## Galectin-3-binding protein B (lgals3bpb), Danio rerio [Q6NY73]

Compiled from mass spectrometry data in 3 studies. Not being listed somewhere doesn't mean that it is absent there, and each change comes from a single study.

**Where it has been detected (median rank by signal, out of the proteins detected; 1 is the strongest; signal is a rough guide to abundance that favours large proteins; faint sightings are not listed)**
- brain	#330 of 800 (1 study)
- retina	#910 of 1300 (1 study)
- larval trunk	#3700 of 5700 (1 study)